Actn2, Alpha-actinin-2, Mus musculus

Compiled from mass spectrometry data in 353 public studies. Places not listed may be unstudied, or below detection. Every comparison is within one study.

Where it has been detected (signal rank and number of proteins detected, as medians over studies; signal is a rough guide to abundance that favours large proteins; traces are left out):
* diaphragm [rank 8 of 6100 (1 study)]
* skeletal muscle fibers [rank 6 of 1500 (3 studies, 6 to 8)]
* flexor digitorum brevis muscle [rank 10 of 1700 (1 study)]
* soleus muscle [rank 14 of 2700 (9 studies, middle half 9 to 20)]
* muscle-tendon junction [rank 17 of 3400 (1 study)]
* right atrium [rank 25 of 5500 (2 studies, 22 to 28)]
* left atrium [rank 28 of 5300 (2 studies, 21 to 34)]
* heart [rank 23 of 3300 (40 studies, middle half 14 to 62)]
* heart infarct border zone [rank 23 of 2900 (1 study)]
* heart left ventricle [rank 23 of 2500 (8 studies, middle half 16 to 96)]
* left ventricle [rank 32 of 4700 (6 studies, 11 to 190)]
* cardiac outflow tract [rank 37 of 6200 (1 study)]
* cardiomyocytes [rank 20 of 1800 (3 studies, 14 to 50)]
* right ventricle [rank 44 of 4800 (4 studies, 17 to 120)]
* muscle [rank 39 of 3500 (3 studies, 25 to 130)]
* embryonic heart ventricle [rank 16 of 500 (1 study)]
* extensor digitorum longus muscle [rank 42 of 3400 (2 studies, 29 to 56)]
* tibialis anterior muscle [rank 33 of 1900 (4 studies, 26 to 44)]
* back skin [rank 50 of 3600 (1 study)]
* quadriceps muscle [rank 48 of 3100 (3 studies, 32 to 76)]
* skeletal muscle [rank 49 of 3200 (17 studies, middle half 29 to 70)]
* triceps brachii muscle [rank 45 of 2000 (1 study)]
* gastrocnemius muscle [rank 48 of 2300 (8 studies, middle half 35 to 57)]
* forepaw [rank 90 of 3500 (1 study)]
* ear dermis [rank 95 of 2000 (1 study)]
* thoracic aorta [rank 300 of 7900 (1 study)]
* tail tendon [rank 160 of 2300 (1 study)]
* humerus [rank 60 of 240 (1 study)]
* striatum [rank 280 of 4700 (11 studies, middle half 230 to 700)]
* tendon [rank 240 of 3000 (2 studies, 22 to 450)]
* aortic root [rank 240 of 2400 (1 study)]
* granulosa cells [rank 310 of 3200 (1 study)]
* C2C12 myotubes [rank 410 of 5300 (2 studies, 84 to 730)]
* rectus femoris muscle [rank 360 of 2700 (1 study)]
* bone marrow [rank 360 of 2600 (3 studies, 140 to 1500)]
* skin [rank 370 of 2600 (4 studies, 150 to 670)]
* primary myoblasts [rank 520 of 5000 (2 studies, 300 to 740)]
* caudate putamen [rank 310 of 1500 (1 study)]
* colon (Mus musculus with Citrobacter rodentium) [rank 570 of 4700 (1 study)]
* prefrontal cortex [rank 690 of 5600 (4 studies, 260 to 950)]
* embryo head [rank 820 of 7400 (1 study)]
* forearm bone [rank 820 of 6400 (1 study)]
* frontal cortex [rank 880 of 5400 (2 studies, 840 to 920)]
* lens fiber cells [rank 580 of 2300 (1 study)]
* nucleus accumbens [rank 550 of 1700 (4 studies, 310 to 1400)]
* pelvis [rank 1100 of 6100 (1 study)]
* olfactory bulb [rank 840 of 3600 (3 studies, 430 to 1600)]
* brown adipose tissue [rank 930 of 4500 (10 studies, middle half 720 to 2300)]
* brain [rank 990 of 5000 (38 studies, middle half 640 to 1400)]
* muscle stem cells [rank 1100 of 5900 (2 studies, 880 to 1300)]
* midbrain [rank 1000 of 5100 (1 study)]
* neuroblastoma tumor [rank 1400 of 8200 (2 studies, 450 to 2300)]
* lung tumor [rank 1000 of 4400 (1 study)]
* hippocampus [rank 1000 of 4400 (38 studies, middle half 670 to 1600)]
* cone photoreceptors [rank 520 of 1100 (1 study)]
* subcutaneous adipose tissue [rank 1200 of 6200 (2 studies, 710 to 1800)]
* heart endothelial cells [rank 460 of 820 (1 study)]
* cerebral cortex [rank 1100 of 4800 (14 studies, middle half 570 to 1600)]
* jejunum [rank 1100 of 4500 (2 studies, 200 to 2000)]
* lung [rank 1200 of 5000 (14 studies, middle half 760 to 1300)]
* cortex [rank 1100 of 3400 (4 studies, 380 to 3700)]
* lens [rank 1200 of 3100 (2 studies, 870 to 1600)]
* medial prefrontal cortex [rank 1100 of 2400 (1 study)]
* hippocampal CA pyramidal cell layer [rank 1400 of 3800 (1 study)]
* forebrain excitatory neurons [rank 1600 of 4700 (1 study)]
* iKras PDAC cells [rank 1700 of 5100 (1 study)]
* head [rank 1900 of 5800 (1 study)]
* liver [rank 1900 of 5700 (23 studies, middle half 960 to 3100)]
* visceral adipose tissue [rank 2100 of 6300 (2 studies, 1900 to 2300)]
* forebrain [rank 1100 of 1800 (1 study)]
* prostate [rank 1500 of 3100 (2 studies, 940 to 2100)]
* motor cortex [rank 1200 of 2100 (1 study)]
* hippocampal neurons [rank 2400 of 7300 (2 studies, 1600 to 3300)]
* cytotoxic T cells [rank 2400 of 6800 (2 studies, 2200 to 2600)]
* subcutaneous white adipose tissue [rank 2500 of 6900 (2 studies, 1700 to 3300)]
* thymus [rank 2700 of 7900 (2 studies, 400 to 5000)]
* hypothalamus [rank 2400 of 6300 (5 studies, 1000 to 3600)]
* cultured hippocampal neurons [rank 2100 of 4400 (1 study)]
* colon [rank 2700 of 6800 (4 studies, 150 to 4800)]
* cerebral microvessels [rank 1600 of 2300 (1 study)]
* mixed forebrain culture [rank 2000 of 3300 (1 study)]
* femur [rank 2100 of 3700 (2 studies, 820 to 3400)]
* adipose tissue [rank 2900 of 6500 (1 study)]
* thalamus [rank 3300 of 8800 (1 study)]
* dentate gyrus granule cell layer [rank 2200 of 3700 (1 study)]
* cortical GFP-negative cells [rank 2300 of 3900 (2 studies, 1700 to 2900)]
* astrocytes [rank 2900 of 6100 (1 study)]
* primary neurons [rank 3600 of 9200 (1 study)]
* dentate gyrus [rank 2300 of 3800 (2 studies, 1700 to 3000)]
* peritoneal exudate cells [rank 2800 of 4700 (1 study)]
* inhibitory forebrain neurons [rank 2600 of 3800 (1 study)]
* circle of Willis [rank 2700 of 4000 (1 study)]
* intestine [rank 2900 of 4500 (1 study)]
* nucleus pulposus [rank 2900 of 4300 (1 study)]
* embryonic stem cells [rank 3800 of 6600 (2 studies, 2400 to 5200)]
* stomach [rank 4100 of 7400 (2 studies, 3800 to 4500)]
* microglia [rank 4300 of 8000 (2 studies, 3700 to 4900)]
* CD8+ T cells [rank 4200 of 6800 (4 studies, 2100 to 4600)]
* mammary xenograft tumor (Homo sapiens with Mus musculus) [rank 5100 of 8100 (1 study)]
* fibroblasts [rank 5300 of 7900 (1 study)]
* IMG microglial cells [rank 5500 of 8300 (1 study)]

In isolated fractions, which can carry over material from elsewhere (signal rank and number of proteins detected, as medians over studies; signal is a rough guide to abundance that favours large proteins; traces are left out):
* heart, membranes [rank 15 of 4900 (1 study)]
* heart left ventricle, soluble fraction [rank 19 of 3800 (1 study)]
* skeletal muscle, myofibrillar fraction [rank 17 of 1100 (1 study)]
* triceps brachii muscle, myofibrillar fraction [rank 13 of 460 (1 study)]
* skeletal muscle, insoluble fraction [rank 31 of 1800 (1 study)]
* heart, decellularized extracellular matrix [rank 66 of 2600 (1 study)]
* heart, amyloid fibrils [rank 43 of 310 (1 study)]
* heart, integral membranes [rank 93 of 1100 (1 study)]
* lung, nuclear extract [rank 260 of 7400 (1 study)]
* skeletal muscle, integral membranes [rank 99 of 1100 (1 study)]
* heart, mitochondria [rank 140 of 1700 (5 studies, 56 to 360)]
* striatum, synaptosomes [rank 260 of 4300 (2 studies, 160 to 350)]
* cerebral cortex, synaptoneurosomes [rank 320 of 5500 (2 studies, 240 to 400)]
* tail tendon, soluble fraction [rank 220 of 2600 (1 study)]
* tail tendon, high salt/SDS extract [rank 170 of 1100 (1 study)]
* striatum synaptosomes, synaptosomes [rank 260 of 2500 (1 study)]
* brown adipose tissue, mitochondria [rank 350 of 2900 (2 studies, 300 to 400)]
* skeletal muscle, soluble fraction [rank 380 of 3100 (1 study)]
* striatum, synaptic membranes [rank 370 of 3000 (1 study)]
* triceps brachii muscle, soluble fraction [rank 190 of 720 (1 study)]
* blood plasma, extracellular vesicles [rank 290 of 1500 (1 study)]
* prefrontal cortex, synaptic membranes [rank 420 of 3100 (1 study)]
* hippocampus, FACS-sorted mossy fiber synaptosomes [rank 380 of 2400 (1 study)]
* C2C12 myotubes, culture medium [rank 280 of 1200 (1 study)]
* bone marrow neutrophils, neutrophil extracellular traps (Mus musculus with SFTS virus) [rank 590 of 4200 (1 study)]
* hippocampus, synaptic membranes [rank 610 of 2900 (1 study)]
* cerebral cortex, synaptosomes [rank 910 of 6400 (2 studies, 370 to 1400)]
* brain, synaptoneurosomes [rank 770 of 4300 (1 study)]
* hippocampus, synaptosomes [rank 840 of 4800 (5 studies, 390 to 1600)]
* brain, membranes [rank 860 of 3900 (3 studies, 750 to 880)]
* synaptosomes [rank 830 of 3000 (1 study)]
* frontal cortex, synaptosomes [rank 830 of 2800 (1 study)]
* bone marrow, cytoplasm [rank 1900 of 7300 (1 study)]
* bone marrow, membranes [rank 2200 of 8500 (1 study)]

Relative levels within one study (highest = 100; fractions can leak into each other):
* right atrium 100, left atrium 93, right ventricle 67, left ventricle 32
* heart 100, skeletal muscle 78, lung 29, liver 25, down to cerebellum 19
* hippocampus 100, cerebral cortex 86, cerebellum 39
* brain 100, kidney 26, liver 26
* heart 100, skeletal muscle 68, brain 1, lung 1, down to large intestine 1
* paw skin 100, sciatic nerve 42, dorsal spinal cord 13
* frontal cortex 100, olfactory bulb 93, hippocampus 66, striatum 65, down to cerebellum 4

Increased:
* voluntary wheel running vs sedentary, female mice at ZT4 [biceps femoris muscle of young mice]: 2x (n=3)
* voluntary wheel running vs sedentary, female mice at ZT16 [biceps femoris muscle of young mice]: 1.7x (n=3)
* 4 weeks vs 1 week of age [brain of C57BL/6J mice]: 3.5x (n=9)
* postnatal day 1 vs embryonic day 15.5, wild type [whole lenses of postnatal day 1 C57BL/6J mice vs whole lenses of embryonic day 15.5 C57BL/6J mice]: 1.9x (n=3)
* ERK inhibitor (24 h) vs DMSO [primary myoblasts isolated from mouse gastrocnemius muscle and expanded in culture]: 11x (n=3)
* voluntary wheel running vs sedentary, female mice at ZT16 [quadriceps muscle of young mice]: 1.5x (n=3)

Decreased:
* T-cadherin siRNA vs control siRNA [C2C12 mouse myotubes]: 1.5x (n=4)
* sorafenib vs DMSO [C2C12 mouse myotubes]: 1.9x (n=3)
* CD3/CD28 stimulation for 48 h vs not stimulated, Foxk1 knockout [CD8+ T cells from wild-type mice]: 5.5x (n=4)
* geriatric vs young, both with control GFP adenovirus [muscle stem cells from geriatric mice, cultured for 72 h vs muscle stem cells from young mice, cultured for 72 h]: 5.4x (n=3)
* Ssbp1 knockout vs control [ultrapure mitochondria isolated from hearts of 17-week-old mice]: 2.1x (n=5)
* heterozygous Chchd10 mutant knock-in vs wild type [heart tissue of mice]: 1.4x (n=4)
* cardiac-specific Cox10 knockout vs wild type [heart of young mice]: 1.3x (n=5)
* Lrpprc knockout vs control at 7 weeks of age [Percoll-purified mitochondria from hearts of mice]: 4.4x (n=4)
* Rbm20 knockout vs wild type [NP-40 soluble fraction of left ventricles of 14-17 week old mice]: 1.8x (n=4)
* LPS vs saline control [lung of adult male C57BL/6 mice]: 1.5x (n=3)
* R6/2 vs non-carrier, both with astrocyte-targeted ZFP [striatum of mice]: 6.1x (n=3)

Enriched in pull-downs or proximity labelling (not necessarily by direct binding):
* R3 peptide pull-down vs A3 control peptide pull-down [pull-downs with biotinylated peptides from sciatic nerve axoplasm of mice]: 9.8x (n=3)

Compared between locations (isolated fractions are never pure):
* isolated brain endothelial cells vs full brain tissue [Mus musculus]: 7.7x lower (n=4)
* cerebellum vs hippocampus, males [Mus musculus synaptic membranes]: 5.4x lower (n=4)
* cerebellum vs frontal cortex [Mus musculus]: 25x lower (n=8)
* dentate gyrus granule cells vs CA pyramidal cells [Mus musculus]: 2.2x lower (n=2)
* dorsal spinal cord vs dorsal root ganglia [Mus musculus]: quantified only in Spinal cord (n=6)
* kidney vs brain [Mus musculus]: 2.4x lower (n=2)
* kidney vs brain [Mus musculus]: 3.9x lower (n=2)
* kidney vs liver, ZT4 [Mus musculus nuclear extract]: 8.2x higher (n=3)
* kidney vs liver, ZT7 [Mus musculus nuclear extract]: 3.9x higher (n=3)
* left atrium vs left ventricle [heart tissue of mice]: 2.9x higher (n=3)
* liver vs brain [Mus musculus]: 3.9x lower (n=2)
* lung vs liver [Mus musculus membranes]: 7.9x higher (n=3)
* lung vs liver, ZT10 [Mus musculus nuclear extract]: 4.7x higher (n=3)
* type IIa vs type I fibers [myosin-heavy-chain-immunolabeled, laser-microdissected skeletal muscle fibers from soleus and tibialis anterior of wild-type mice]: 1.6x lower (n=13)
* type IIb vs type I fibers [myosin-heavy-chain-immunolabeled, laser-microdissected skeletal muscle fibers from soleus and tibialis anterior of wild-type mice]: 6.5x lower (n=15)
* type IIx vs type I fibers [myosin-heavy-chain-immunolabeled, laser-microdissected skeletal muscle fibers from soleus and tibialis anterior of wild-type mice]: 3x lower (n=13)
* type IIx vs type IIb fibers [myosin-heavy-chain-immunolabeled, laser-microdissected skeletal muscle fibers from soleus and tibialis anterior of wild-type mice]: 2.3x higher (n=13)
* epithelial cell-enriched fraction vs whole jejunum tissue [Mus musculus]: 2.3x lower (n=9)